Sus scrofa PLS3, Plastin 3 [K7GQS5]

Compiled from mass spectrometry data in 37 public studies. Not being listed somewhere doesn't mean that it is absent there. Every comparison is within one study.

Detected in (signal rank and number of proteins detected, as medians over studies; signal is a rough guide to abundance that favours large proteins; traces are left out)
- anterior pituitary cells | no. 91 of 6400 (1 study)
- jejunum | no. 87 of 3500 (1 study)
- oocytes | no. 71 of 1700 (1 study)
- pancreatic ductal organoids | no. 170 of 8300 (1 study)
- granulosa cells | no. 140 of 3700 (2 studies, 110 to 170)
- distal colon | no. 140 of 3200 (1 study)
- lung lower lobe | no. 150 of 3200 (1 study)
- duodenum | no. 160 of 3500 (1 study)
- lung upper lobe | no. 150 of 2900 (1 study)
- pituitary gland | no. 240 of 6400 (1 study)
- IPEC-J2 cells | no. 160 of 2000 (1 study)
- IPEC-J2 cells (Sus scrofa with Salmonella enterica) | no. 170 of 2100 (1 study)
- proximal colon | no. 220 of 3500 (1 study)
- lung | no. 260 of 4600 (1 study)
- lung | no. 260 of 4200 (2 studies, 99 to 420)
- ileum | no. 260 of 3300 (1 study)
- stomach pylorus | no. 260 of 3000 (1 study)
- cecum | no. 350 of 3500 (1 study)
- endometrium | no. 430 of 5100 (1 study)
- stomach fundus | no. 350 of 2400 (1 study)
- artery | no. 390 of 2100 (1 study)
- right atrium | no. 690 of 5200 (1 study)
- left atrium | no. 710 of 5200 (1 study)
- right ventricle | no. 720 of 5000 (1 study)
- left ventricle | no. 790 of 5000 (1 study)
- liver | no. 680 of 3700 (2 studies, 420 to 950)
- cerebral cortex | no. 760 of 4600 (1 study)
- fermented sausage (Sus scrofa with Lactococcus lactis) | no. 520 of 1900 (1 study)
- kidney | no. 680 of 3300 (1 study)
- longissimus dorsi muscle | no. 850 of 5100 (1 study)
- caudate nucleus | no. 900 of 5100 (1 study)
- glomerulus | no. 530 of 1400 (1 study)
- airway leukocytes | no. 740 of 2400 (1 study)
- breast | no. 780 of 2200 (1 study)
- heart left ventricle | no. 840 of 2400 (2 studies, 650 to 1000)
- heart | no. 1200 of 2400 (1 study)
- pancreas | no. 2000 of 6500 (2 studies)
- sperm | no. 1100 of 1800 (1 study)
- sperm | no. 1100 of 1700 (1 study)
- skeletal muscle | no. 1600 of 3000 (1 study)

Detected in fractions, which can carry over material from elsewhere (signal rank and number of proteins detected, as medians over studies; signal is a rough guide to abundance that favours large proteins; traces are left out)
- seminal plasma, extracellular vesicles | no. 20 of 1500 (4 studies, 17 to 52)
- blood plasma, depleted of abundant proteins | no. 270 of 1100 (1 study)
- artery, decellularized extracellular matrix | no. 420 of 2400 (1 study)
- liver, cytosol | no. 320 of 1300 (1 study)
- kidney, cytosol | no. 400 of 1600 (1 study)
- gastric parietal cells, tubulovesicles | no. 680 of 2400 (1 study)

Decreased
- longissimus dorsi muscle of large-body Lijiang pigs; 6 months vs 0 months old, large-body Lijiang pigs: 1.8× (n=3)
- longissimus dorsi muscle of small-body Lijiang pigs; 6 months vs 0 months old, small-body Lijiang pigs: 1.7× (n=3)